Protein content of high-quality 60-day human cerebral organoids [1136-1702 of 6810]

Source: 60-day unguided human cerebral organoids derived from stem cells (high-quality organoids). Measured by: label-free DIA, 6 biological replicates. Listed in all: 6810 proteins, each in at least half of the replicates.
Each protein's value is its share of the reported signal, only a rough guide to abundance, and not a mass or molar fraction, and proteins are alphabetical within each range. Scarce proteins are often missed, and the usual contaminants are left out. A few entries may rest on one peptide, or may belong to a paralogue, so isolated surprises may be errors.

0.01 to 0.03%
Gene	Protein
ABCF1	ATP-binding cassette sub-family F member 1
ABI2	Abl interactor 2
ACAA2	3-ketoacyl-CoA thiolase, mitochondrial
ACAD9	Complex I assembly factor ACAD9, mitochondrial
ACADM	Medium-chain specific acyl-CoA dehydrogenase, mitochondrial
ACAT1	Acetyl-CoA acetyltransferase, mitochondrial
ACTBL2	Beta-actin-like protein 2
ACTN1	Alpha-actinin-1
ACTR10	Actin-related protein 10
ACYP1	Acylphosphatase-1
ADD3	Gamma-adducin
ADISSP	Adipose-secreted signaling protein
AFDN	Afadin
AFG3L2	Mitochondrial inner membrane m-AAA protease component AFG3L2
AHCYL1	S-adenosylhomocysteine hydrolase-like protein 1
AHNAK	Neuroblast differentiation-associated protein AHNAK
AIMP2	Aminoacyl tRNA synthase complex-interacting multifunctional protein 2
AK1	Adenylate kinase isoenzyme 1
AKAP12	A-kinase anchor protein 12
ALDH4A1	Delta-1-pyrroline-5-carboxylate dehydrogenase, mitochondrial
AP3B1	AP-3 complex subunit beta-1
AP3D1	AP-3 complex subunit delta-1
APP	Amyloid-beta precursor protein
ARF6	ADP-ribosylation factor 6
ARFGAP2	ADP-ribosylation factor GTPase-activating protein 2
ARHGAP1	Rho GTPase-activating protein 1
ARL2	ADP-ribosylation factor-like protein 2
ARL2BP	ADP-ribosylation factor-like protein 2-binding protein
ARL8A	ADP-ribosylation factor-like protein 8A
ARPC1A	Actin-related protein 2/3 complex subunit 1A
ARSA	Arylsulfatase A
ARVCF	Splicing regulator ARVCF
ASAH1	Acid ceramidase
ASMTL	Probable bifunctional dTTP/UTP pyrophosphatase/methyltransferase protein
ASRGL1	Isoaspartyl peptidase/L-asparaginase
ASS1	Argininosuccinate synthase
ATAD1	Outer mitochondrial transmembrane helix translocase
ATG3	Ubiquitin-like-conjugating enzyme ATG3
ATG4B	Cysteine protease ATG4B
ATOX1	Copper transport protein ATOX1
ATP5MJ	ATP synthase F(0) complex subunit j, mitochondrial
ATP6V0D1	V-type proton ATPase subunit d 1
ATXN7L3B	Ataxin-7-like protein 3B
BABAM2	BRISC and BRCA1-A complex member 2
BCAM	Basal cell adhesion molecule
BDH2	Dehydrogenase/reductase SDR family member 6
BOLA2	BolA-like protein 2
BRD3	Bromodomain-containing protein 3
BTF3	Transcription factor BTF3
BZW2	eIF5-mimic protein 1
C6orf163	Uncharacterized protein C6orf163
CACNA2D1	Voltage-dependent calcium channel subunit alpha-2/delta-1
CAPN2	Calpain-2 catalytic subunit
CAPNS1	Calpain small subunit 1
CARM1	Histone-arginine methyltransferase CARM1
CASK	Peripheral plasma membrane protein CASK
CASP3	Caspase-3
CBR1	Carbonyl reductase [NADPH] 1
CCDC124	Coiled-coil domain-containing protein 124
CD63	CD63 antigen
CD82	CD82 antigen
CDK5	Cyclin-dependent kinase 5
CDK5RAP3	CDK5 regulatory subunit-associated protein 3
CDS2	Phosphatidate cytidylyltransferase 2
CDV3	Protein CDV3 homolog
CELF1	CUGBP Elav-like family member 1
CEP170	Centrosomal protein of 170 kDa
CFL2	Cofilin-2
CHAMP1	Chromosome alignment-maintaining phosphoprotein 1
CHCHD3	MICOS complex subunit MIC19
CHID1	Chitinase domain-containing protein 1
CHLSN	Protein cholesin
CHMP4B	Charged multivesicular body protein 4b
CHORDC1	Cysteine and histidine-rich domain-containing protein 1
CHTOP	Chromatin target of PRMT1 protein
CISD1	CDGSH iron-sulfur domain-containing protein 1
CKAP5	Cytoskeleton-associated protein 5
CLASP1	CLIP-associating protein 1
CLPP	ATP-dependent Clp protease proteolytic subunit, mitochondrial
CMAS	N-acylneuraminate cytidylyltransferase
CMC1	COX assembly mitochondrial protein homolog
CNN1	Calponin-1
CNOT1	CCR4-NOT transcription complex subunit 1
CNPY4	Protein canopy homolog 4
CNTN1	Contactin-1
CNTN2	Contactin-2
COL18A1	Collagen alpha-1(XVIII) chain
COL6A1	Collagen alpha-1(VI) chain
COPE	Coatomer subunit epsilon
COPS2	COP9 signalosome complex subunit 2
COPS3	COP9 signalosome complex subunit 3
COPS5	COP9 signalosome complex subunit 5
COPS8	COP9 signalosome complex subunit 8
CORO1B	Coronin-1B
COX5B	Cytochrome c oxidase subunit 5B, mitochondrial
COX6A1	Cytochrome c oxidase subunit 6A1, mitochondrial
COX6C	Cytochrome c oxidase subunit 6C
CPPED1	Serine/threonine-protein phosphatase CPPED1
CPSF1	Cleavage and polyadenylation specificity factor subunit 1
CPSF4	Cleavage and polyadenylation specificity factor subunit 4
CPSF6	Cleavage and polyadenylation specificity factor subunit 6
CPSF7	Cleavage and polyadenylation specificity factor subunit 7
CPVL	Probable serine carboxypeptidase CPVL
CRBN	Protein cereblon
CRIP2	Cysteine-rich protein 2
CRK	Adapter molecule crk
CROCC	Rootletin
CSK	Tyrosine-protein kinase CSK
CSNK2A1	Casein kinase II subunit alpha
CSRP2	Cysteine and glycine-rich protein 2
CSTF2	Cleavage stimulation factor subunit 2
CSTF2T	Cleavage stimulation factor subunit 2 tau variant
CTNND1	Catenin delta-1
CTNND2	Catenin delta-2
CTPS1	CTP synthase 1
CTSB	Cathepsin B
CUL5	Cullin-5
CYC1	Cytochrome c1, heme protein, mitochondrial
CZIB	CXXC motif containing zinc binding protein
DAD1	Dolichyl-diphosphooligosaccharide--protein glycosyltransferase subunit DAD1
DARS2	Aspartate--tRNA ligase, mitochondrial
DAZAP1	DAZ-associated protein 1
DBI	Acyl-CoA-binding protein
DCAF7	DDB1- and CUL4-associated factor 7
DCC	Netrin receptor DCC
DCLK1	Serine/threonine-protein kinase DCLK1
DCTN4	Dynactin subunit 4
DCTN5	Dynactin subunit 5
DCTPP1	dCTP pyrophosphatase 1
DCXR	L-xylulose reductase
DDRGK1	DDRGK domain-containing protein 1
DDX19A	ATP-dependent RNA helicase DDX19A
DDX21	Nucleolar RNA helicase 2
DDX23	Probable ATP-dependent RNA helicase DDX23
DDX39A	ATP-dependent RNA helicase DDX39A
DDX6	Probable ATP-dependent RNA helicase DDX6
DENR	Density-regulated protein
DERA	Deoxyribose-phosphate aldolase
DHCR24	Delta(24)-sterol reductase
DHRS7	Dehydrogenase/reductase SDR family member 7
DHX30	ATP-dependent RNA helicase DHX30
DNAJB1	DnaJ homolog subfamily B member 1
DNAJB11	DnaJ homolog subfamily B member 11
DNAJC8	DnaJ homolog subfamily C member 8
DNAJC9	DnaJ homolog subfamily C member 9
DNM2	Dynamin-2
DNMT3A	DNA (cytosine-5)-methyltransferase 3A
DOP1B	Protein DOP1B
DPM1	Dolichol-phosphate mannosyltransferase subunit 1
DPP3	Dipeptidyl peptidase 3
DRG1	Developmentally-regulated GTP-binding protein 1
DRG2	Developmentally-regulated GTP-binding protein 2
DTD1	D-aminoacyl-tRNA deacylase 1
DTYMK	Thymidylate kinase
DUSP3	Dual specificity protein phosphatase 3
DUT	Deoxyuridine 5'-triphosphate nucleotidohydrolase, mitochondrial
DYNC1LI1	Cytoplasmic dynein 1 light intermediate chain 1
DYNLT1	Dynein light chain Tctex-type 1
DYSF	Dysferlin
EDC4	Enhancer of mRNA-decapping protein 4
EDF1	Endothelial differentiation-related factor 1
EEF1A2	Elongation factor 1-alpha 2
EHD1	EH domain-containing protein 1
EIF1	Eukaryotic translation initiation factor 1
EIF2AK2	Interferon-induced, double-stranded RNA-activated protein kinase
EIF2B1	Translation initiation factor eIF2B subunit alpha
EIF3F	Eukaryotic translation initiation factor 3 subunit F
EIF3G	Eukaryotic translation initiation factor 3 subunit G
EIF3H	Eukaryotic translation initiation factor 3 subunit H
EIF3K	Eukaryotic translation initiation factor 3 subunit K
EIF3M	Eukaryotic translation initiation factor 3 subunit M
EIF4B	Eukaryotic translation initiation factor 4B
EIF4E	Eukaryotic translation initiation factor 4E
EIF5B	Eukaryotic translation initiation factor 5B
EIPR1	EARP and GARP complex-interacting protein 1
ELAVL2	ELAV-like protein 2
ELAVL3	ELAV-like protein 3
EML4	Echinoderm microtubule-associated protein-like 4
ENAH	Protein enabled homolog
ENSA	Alpha-endosulfine
ENY2	Transcription and mRNA export factor ENY2
EPM2AIP1	EPM2A-interacting protein 1
EPPK1	Epiplakin
EPRS1	Bifunctional glutamate/proline--tRNA ligase
ERAP1	Endoplasmic reticulum aminopeptidase 1
ERLIN1	Erlin-1
ERO1A	ERO1-like protein alpha
ESYT1	Extended synaptotagmin-1
ETFB	Electron transfer flavoprotein subunit beta
ETHE1	Persulfide dioxygenase ETHE1, mitochondrial
EXD2	Exonuclease 3'-5' domain-containing protein 2
EXOSC4	Exosome complex component RRP41
FABP5	Fatty acid-binding protein 5
FAF1	FAS-associated factor 1
FAHD2A	Oxaloacetate tautomerase FAHD2A, mitochondrial
FARSA	Phenylalanine--tRNA ligase alpha subunit
FDXR	NADPH:adrenodoxin oxidoreductase, mitochondrial
FEN1	Flap endonuclease 1
FKBP1A	Peptidyl-prolyl cis-trans isomerase FKBP1A
FKBP8	Peptidyl-prolyl cis-trans isomerase FKBP8
FKBP9	Peptidyl-prolyl cis-trans isomerase FKBP9
FLOT2	Flotillin-2
FLYWCH2	FLYWCH family member 2
FMR1	Fragile X messenger ribonucleoprotein 1
FTH1	Ferritin heavy chain
G3BP2	Ras GTPase-activating protein-binding protein 2
GALK1	Galactokinase
GALNT2	Polypeptide N-acetylgalactosaminyltransferase 2
GAPVD1	GTPase-activating protein and VPS9 domain-containing protein 1
GCDH	Glutaryl-CoA dehydrogenase, mitochondrial
GCN1	Stalled ribosome sensor GCN1
GDAP1	Ganglioside-induced differentiation-associated protein 1
GDAP1L1	Ganglioside-induced differentiation-associated protein 1-like 1
GFUS	GDP-L-fucose synthase
GGCT	Gamma-glutamylcyclotransferase
GIT1	ARF GTPase-activating protein GIT1
GLB1	Beta-galactosidase
GLRX5	Glutaredoxin-related protein 5, mitochondrial
GLYR1	Cytokine-like nuclear factor N-PAC
GMFB	Glia maturation factor beta
GNA11	Guanine nucleotide-binding protein subunit alpha-11
GNA13	Guanine nucleotide-binding protein subunit alpha-13
GNAI1	Guanine nucleotide-binding protein G(i) subunit alpha-1
GNG12	Guanine nucleotide-binding protein G(I)/G(S)/G(O) subunit gamma-12
GOLGA2	Golgin subfamily A member 2
GPD2	Glycerol-3-phosphate dehydrogenase, mitochondrial
GPM6B	Neuronal membrane glycoprotein M6-b
GRB2	Growth factor receptor-bound protein 2
GRIPAP1	GRIP1-associated protein 1
GSS	Glutathione synthetase
GTF2F2	General transcription factor IIF subunit 2
GTF3C4	General transcription factor 3C polypeptide 4
HADHB	Trifunctional enzyme subunit beta, mitochondrial
HAT1	Histone acetyltransferase type B catalytic subunit
HCFC1	Host cell factor 1
HDDC2	5'-deoxynucleotidase HDDC2
HDGFL3	Hepatoma-derived growth factor-related protein 3
HEBP2	Heme-binding protein 2
HEXB	Beta-hexosaminidase subunit beta
HINT2	Adenosine 5'-monophosphoramidase HINT2
HMGN1	Non-histone chromosomal protein HMG-14
HSDL1	Inactive hydroxysteroid dehydrogenase-like protein 1
HSDL2	Hydroxysteroid dehydrogenase-like protein 2
HSP90AA2P	Heat shock protein HSP 90-alpha A2
HSPG2	Basement membrane-specific heparan sulfate proteoglycan core protein
IARS2	Isoleucine--tRNA ligase, mitochondrial
IDE	Insulin-degrading enzyme
IDH3A	Isocitrate dehydrogenase [NAD] subunit alpha, mitochondrial
IDI1	Isopentenyl-diphosphate Delta-isomerase 1
IFT172	Intraflagellar transport protein 172 homolog
IMPA1	Inositol monophosphatase 1
IQGAP1	Ras GTPase-activating-like protein IQGAP1
ISOC1	Isochorismatase domain-containing protein 1
ITGA6	Integrin alpha-6
ITGB1	Integrin beta-1
ITPA	Inosine triphosphate pyrophosphatase
IVD	Isovaleryl-CoA dehydrogenase, mitochondrial
JPT1	Jupiter microtubule associated homolog 1
KDM1A	Lysine-specific histone demethylase 1A
KDM3B	Lysine-specific demethylase 3B
KIF1A	Kinesin-like protein KIF1A
KIF5C	Kinesin heavy chain isoform 5C
KLC2	Kinesin light chain 2
KLC4	Kinesin light chain 4
KMT2A	Histone-lysine N-methyltransferase 2A
KPNA2	Importin subunit alpha-1
KPNA5	Importin subunit alpha-6
KRT8	Keratin, type II cytoskeletal 8
KYAT3	Kynurenine--oxoglutarate transaminase 3
LAMTOR1	Ragulator complex protein LAMTOR1
LAMTOR3	Ragulator complex protein LAMTOR3
LANCL1	Glutathione S-transferase LANCL1
LANCL2	LanC-like protein 2
LCMT1	Leucine carboxyl methyltransferase 1
LMAN1	Protein ERGIC-53
LONP1	Lon protease homolog, mitochondrial
LRP1	Prolow-density lipoprotein receptor-related protein 1
LRRC40	Leucine-rich repeat-containing protein 40
LSM1	U6 snRNA-associated Sm-like protein LSm1
LSM5	U6 snRNA-associated Sm-like protein LSm5
LSM7	U6 snRNA-associated Sm-like protein LSm7
LSS	Lanosterol synthase
LUC7L3	Luc7-like protein 3
MACF1	Microtubule-actin cross-linking factor 1, isoforms 1/2/3/4/5
MAGI1	Membrane-associated guanylate kinase, WW and PDZ domain-containing protein 1
MAGOH	Protein mago nashi homolog
MANF	Mesencephalic astrocyte-derived neurotrophic factor
MAP1LC3B2	Microtubule-associated protein 1 light chain 3 beta 2
MAP6	Microtubule-associated protein 6
MAPK14	Mitogen-activated protein kinase 14
MAPK3	Mitogen-activated protein kinase 3
MAPRE3	Microtubule-associated protein RP/EB family member 3
MCCC2	Methylcrotonoyl-CoA carboxylase beta chain, mitochondrial
MCM2	DNA replication licensing factor MCM2
ME2	NAD-dependent malic enzyme, mitochondrial
MGST2	Microsomal glutathione S-transferase 2
MMUT	Methylmalonyl-CoA mutase, mitochondrial
MORF4L1	Mortality factor 4-like protein 1
MRPL37	Large ribosomal subunit protein mL37
MTAP	S-methyl-5'-thioadenosine phosphorylase
MTR	Methionine synthase
MTREX	Exosome RNA helicase MTR4
NAA50	N-alpha-acetyltransferase 50
NAE1	NEDD8-activating enzyme E1 regulatory subunit
NAGA	Alpha-N-acetylgalactosaminidase
NAGK	N-acetyl-D-glucosamine kinase
NAMPT	Nicotinamide phosphoribosyltransferase
NANS	N-acetylneuraminate-9-phosphate synthase
NAPA	Alpha-soluble NSF attachment protein
NAPG	Gamma-soluble NSF attachment protein
NCBP1	Nuclear cap-binding protein subunit 1
NCK2	Cytoplasmic protein NCK2
NCKAP1	Nck-associated protein 1
NDRG2	Protein NDRG2
NDUFA10	NADH dehydrogenase [ubiquinone] 1 alpha subcomplex subunit 10, mitochondrial
NDUFA12	NADH dehydrogenase [ubiquinone] 1 alpha subcomplex subunit 12
NDUFA5	NADH dehydrogenase [ubiquinone] 1 alpha subcomplex subunit 5
NDUFA8	NADH dehydrogenase [ubiquinone] 1 alpha subcomplex subunit 8
NDUFB8	NADH dehydrogenase [ubiquinone] 1 beta subcomplex subunit 8, mitochondrial
NDUFB9	NADH dehydrogenase [ubiquinone] 1 beta subcomplex subunit 9
NDUFS1	NADH-ubiquinone oxidoreductase 75 kDa subunit, mitochondrial
NDUFS2	NADH dehydrogenase [ubiquinone] iron-sulfur protein 2, mitochondrial
NDUFS7	NADH dehydrogenase [ubiquinone] iron-sulfur protein 7, mitochondrial
NDUFV1	NADH dehydrogenase [ubiquinone] flavoprotein 1, mitochondrial
NEDD4L	E3 ubiquitin-protein ligase NEDD4-like
NEFL	Neurofilament light polypeptide
NEFM	Neurofilament medium polypeptide
NELFE	Negative elongation factor E
NHERF1	Na(+)/H(+) exchange regulatory cofactor NHE-RF1
NIPSNAP2	Protein NipSnap homolog 2
NLGN1	Neuroligin-1
NME6	Nucleoside diphosphate kinase 6
NMT1	Glycylpeptide N-tetradecanoyltransferase 1
NNT	NAD(P) transhydrogenase, mitochondrial
NOMO1	BOS complex subunit NOMO1
NOP56	Nucleolar protein 56
NOP58	Nucleolar protein 58
NOVA2	RNA-binding protein Nova-2
NQO1	NAD(P)H dehydrogenase [quinone] 1
NT5DC2	5'-nucleotidase domain-containing protein 2
NUBP1	Cytosolic Fe-S cluster assembly factor NUBP1
NUCB1	Nucleobindin-1
NUCKS1	Nuclear ubiquitous casein and cyclin-dependent kinase substrate 1
NUDT11	Diphosphoinositol polyphosphate phosphohydrolase 3-beta
NUDT16	U8 snoRNA-decapping enzyme
NUP133	Nuclear pore complex protein Nup133
NUP205	Nuclear pore complex protein Nup205
NUP210	Nuclear pore membrane glycoprotein 210
NUTF2	Nuclear transport factor 2
NXN	Nucleoredoxin
OAT	Ornithine aminotransferase, mitochondrial
OCRL	Inositol polyphosphate 5-phosphatase OCRL
OSGEP	tRNA N6-adenosine threonylcarbamoyltransferase
OXCT1	Succinyl-CoA:3-ketoacid coenzyme A transferase 1, mitochondrial
PABPC4	Polyadenylate-binding protein 4
PAF1	RNA polymerase II-associated factor 1 homolog
PAIP1	Polyadenylate-binding protein-interacting protein 1
PAK2	Serine/threonine-protein kinase PAK 2
PANK4	4'-phosphopantetheine phosphatase
PAXX	Protein PAXX
PBDC1	Protein PBDC1
PCMT1	Protein-L-isoaspartate(D-aspartate) O-methyltransferase
PCNP	PEST proteolytic signal-containing nuclear protein
PDCD4	Programmed cell death protein 4
PDCD6	Programmed cell death protein 6
PDE6D	Retinal rod rhodopsin-sensitive cGMP 3',5'-cyclic phosphodiesterase subunit delta
PDLIM1	PDZ and LIM domain protein 1
PDS5A	Sister chromatid cohesion protein PDS5 homolog A
PELP1	Proline-, glutamic acid- and leucine-rich protein 1
PEPD	Xaa-Pro dipeptidase
PFDN4	Prefoldin subunit 4
PFDN6	Prefoldin subunit 6
PFKP	ATP-dependent 6-phosphofructokinase, platelet type
PGM2	Phosphopentomutase
PGM5	Phosphoglucomutase-like protein 5
PHPT1	14 kDa phosphohistidine phosphatase
PIGK	GPI-anchor transamidase
PIGU	GPI-anchor transamidase component PIGU
PIK3C2A	Phosphatidylinositol 4-phosphate 3-kinase C2 domain-containing subunit alpha
PIN4	Peptidyl-prolyl cis-trans isomerase NIMA-interacting 4
PIP4K2B	Phosphatidylinositol 5-phosphate 4-kinase type-2 beta
PITPNA	Phosphatidylinositol transfer protein alpha isoform
PLAA	Phospholipase A-2-activating protein
PLCG1	1-phosphatidylinositol 4,5-bisphosphate phosphodiesterase gamma-1
PLPBP	Pyridoxal phosphate homeostasis protein
PNKP	Bifunctional polynucleotide phosphatase/kinase
POFUT1	GDP-fucose protein O-fucosyltransferase 1
POLDIP3	Polymerase delta-interacting protein 3
POR	NADPH--cytochrome P450 reductase
PPA2	Inorganic pyrophosphatase 2, mitochondrial
PPAT	Amidophosphoribosyltransferase
PPID	Peptidyl-prolyl cis-trans isomerase D
PPIG	Peptidyl-prolyl cis-trans isomerase G
PPIL4	Peptidyl-prolyl cis-trans isomerase-like 4
PPP1CB	Serine/threonine-protein phosphatase PP1-beta catalytic subunit
PPP1R9B	Neurabin-2
PPP3CA	Protein phosphatase 3 catalytic subunit alpha
PPP4R1	Serine/threonine-protein phosphatase 4 regulatory subunit 1
PPP5C	Serine/threonine-protein phosphatase 5
PRKAA1	5'-AMP-activated protein kinase catalytic subunit alpha-1
PRKACA	cAMP-dependent protein kinase catalytic subunit alpha
PRKAR1A	cAMP-dependent protein kinase type I-alpha regulatory subunit
PRP4K	Serine/threonine-protein kinase PRP4 homolog
PRPF31	U4/U6 small nuclear ribonucleoprotein Prp31
PRPF6	Pre-mRNA-processing factor 6
PRPS2	Ribose-phosphate pyrophosphokinase 2
PRX	Periaxin
PSMG1	Proteasome assembly chaperone 1
PTAR1	Protein prenyltransferase alpha subunit repeat-containing protein 1
PTPRF	Receptor-type tyrosine-protein phosphatase F
QKI	KH domain-containing RNA-binding protein QKI
RAB21	Ras-related protein Rab-21
RAB3C	Ras-related protein Rab-3C
RAB6B	Ras-related protein Rab-6B
RAB8A	Ras-related protein Rab-8A
RALY	RNA-binding protein Raly
RANBP2	E3 SUMO-protein ligase RanBP2
RANGAP1	Ran GTPase-activating protein 1
RAP1A	Ras-related protein Rap-1A
RASA1	Ras GTPase-activating protein 1
RBBP4	Histone-binding protein RBBP4
RBM12	RNA-binding protein 12
RBM12B	RNA-binding protein 12B
RBM14	RNA-binding protein 14
RBM17	Splicing factor 45
RBM3	RNA-binding protein 3
RBPJ	Recombining binding protein suppressor of hairless
RDH13	Retinol dehydrogenase 13
RER1	Protein RER1
RHEB	GTP-binding protein Rheb
RHOT1	Mitochondrial Rho GTPase 1
RIDA	2-iminobutanoate/2-iminopropanoate deaminase
RNH1	Ribonuclease inhibitor
RNPEP	Aminopeptidase B
RPF2	Ribosome production factor 2 homolog
RPL30	Large ribosomal subunit protein eL30
RPL35A	Large ribosomal subunit protein eL33
RPL37A	Large ribosomal subunit protein eL43
RPL39	Large ribosomal subunit protein eL39
RPRD1A	Regulation of nuclear pre-mRNA domain-containing protein 1A
RPS17	Small ribosomal subunit protein eS17
RPS26	Small ribosomal subunit protein eS26
RPS29	Small ribosomal subunit protein uS14
RRAGC	Ras-related GTP-binding protein C
RRBP1	Ribosome-binding protein 1
RSL1D1	Ribosomal L1 domain-containing protein 1
RUFY1	RUN and FYVE domain-containing protein 1
SART3	Spliceosome associated factor 3, U4/U6 recycling protein
SCFD1	Sec1 family domain-containing protein 1
SCRIB	Protein scribble homolog
SCYL2	SCY1-like protein 2
SDHA	Succinate dehydrogenase [ubiquinone] flavoprotein subunit, mitochondrial
SDSL	Serine dehydratase-like
SEC11A	Signal peptidase complex catalytic subunit SEC11A
SEC23B	Protein transport protein Sec23B
SELENOF	Selenoprotein F
SELENOI	Ethanolaminephosphotransferase 1
SEPHS1	Selenide, water dikinase 1
SEPTIN3	Neuronal-specific septin-3
SEPTIN5	Septin-5
SERPINB9	Serpin B9
SF3B6	Splicing factor 3B subunit 6
SGPL1	Sphingosine-1-phosphate lyase 1
SHMT2	Serine hydroxymethyltransferase, mitochondrial
SHTN1	Shootin-1
SIRT5	NAD-dependent protein deacylase sirtuin-5, mitochondrial
SLIRP	SRA stem-loop-interacting RNA-binding protein, mitochondrial
SMAD2	Mothers against decapentaplegic homolog 2
SMARCA1	SWI/SNF-related matrix-associated actin-dependent regulator of chromatin subfamily A member 1
SMARCB1	SWI/SNF-related matrix-associated actin-dependent regulator of chromatin subfamily B member 1
SMARCE1	SWI/SNF-related matrix-associated actin-dependent regulator of chromatin subfamily E member 1
SNCA	Alpha-synuclein
SNRPB2	U2 small nuclear ribonucleoprotein B''
SNRPC	U1 small nuclear ribonucleoprotein C
SNTB1	Beta-1-syntrophin
SNTB2	Beta-2-syntrophin
SNX12	Sorting nexin-12
SNX17	Sorting nexin-17
SNX3	Sorting nexin-3
SNX4	Sorting nexin-4
SNX5	Sorting nexin-5
SON	Protein SON
SOX2	Transcription factor SOX-2
SPARC	SPARC
SPART	Spartin
SPCS1	Signal peptidase complex subunit 1
SPCS2	Signal peptidase complex subunit 2
SPIN1	Spindlin-1
SPNS1	Protein spinster homolog 1
SPTB	Spectrin beta chain, erythrocytic
SRI	Sorcin
SRP54	Signal recognition particle subunit SRP54
SRR	Serine racemase
SRSF2	Serine/arginine-rich splicing factor 2
SRSF5	Serine/arginine-rich splicing factor 5
SRSF6	Serine/arginine-rich splicing factor 6
STAM	Signal transducing adapter molecule 1
STK24	Serine/threonine-protein kinase 24
STT3B	Dolichyl-diphosphooligosaccharide--protein glycosyltransferase subunit STT3B
STX12	Syntaxin-12
STXBP1	Syntaxin-binding protein 1
SUGP2	SURP and G-patch domain-containing protein 2
SUGT1	Protein SGT1 homolog
SUMF2	Inactive C-alpha-formylglycine-generating enzyme 2
SUMO2	Small ubiquitin-related modifier 2
SURF4	Surfeit locus protein 4
SYNE2	Nesprin-2
TBC1D13	TBC1 domain family member 13
TBCB	Tubulin-folding cofactor B
TBCD	Tubulin-specific chaperone D
TBCE	Tubulin-specific chaperone E
TCERG1	Transcription elongation regulator 1
TECR	Very-long-chain enoyl-CoA reductase
TFAM	Transcription factor A, mitochondrial
TFRC	Transferrin receptor protein 1
THOC2	THO complex subunit 2
THOC3	THO complex subunit 3
THUMPD1	THUMP domain-containing protein 1
TIAL1	Nucleolysin TIAR
TICAM2	TIR domain-containing adapter molecule 2
TIMM13	Mitochondrial import inner membrane translocase subunit Tim13
TIMM50	Mitochondrial import inner membrane translocase subunit TIM50
TIPRL	TIP41-like protein
TLN1	Talin-1
TMED4	Transmembrane emp24 domain-containing protein 4
TMED5	Transmembrane emp24 domain-containing protein 5
TMEM109	Voltage-gated monoatomic cation channel TMEM109
TMX3	Protein disulfide-isomerase TMX3
TOLLIP	Toll-interacting protein
TOP2A	DNA topoisomerase 2-alpha
TP53I3	Quinone oxidoreductase PIG3
TPPP3	Tubulin polymerization-promoting protein family member 3
TRIM2	Tripartite motif-containing protein 2
TSFM	Elongation factor Ts, mitochondrial
TSG101	Tumor susceptibility gene 101 protein
TSNAX	Translin-associated protein X
TTC38	Tetratricopeptide repeat protein 38
TWF1	Twinfilin-1
TXNDC12	Thioredoxin domain-containing protein 12
TXNDC17	Thioredoxin domain-containing protein 17
TXNDC5	Thioredoxin domain-containing protein 5
TXNL4A	Thioredoxin-like protein 4A
TYMS	Thymidylate synthase
UBE3A	Ubiquitin-protein ligase E3A
UBR4	E3 ubiquitin-protein ligase UBR4
UBXN7	UBX domain-containing protein 7
UGP2	UTP--glucose-1-phosphate uridylyltransferase
USO1	General vesicular transport factor p115
USP39	Ubiquitin carboxyl-terminal hydrolase 39
USP47	Ubiquitin carboxyl-terminal hydrolase 47
VAPB	Vesicle-associated membrane protein-associated protein B/C
VPS25	Vacuolar protein-sorting-associated protein 25
VPS26B	Vacuolar protein sorting-associated protein 26B
VRK1	Serine/threonine-protein kinase VRK1
WDR5	WD repeat-containing protein 5
WDR82	WD repeat-containing protein 82
WLS	Protein wntless homolog
XAB2	Pre-mRNA-splicing factor SYF1
XPOT	Exportin-T
XRN2	5'-3' exoribonuclease 2
YKT6	Synaptobrevin homolog YKT6
YLPM1	YLP motif-containing protein 1
ZC3H15	Zinc finger CCCH domain-containing protein 15
ZFC3H1	Zinc finger C3H1 domain-containing protein
ZFR	Zinc finger RNA-binding protein
ZMAT1	Zinc finger matrin-type protein 1
ZNF326	DBIRD complex subunit ZNF326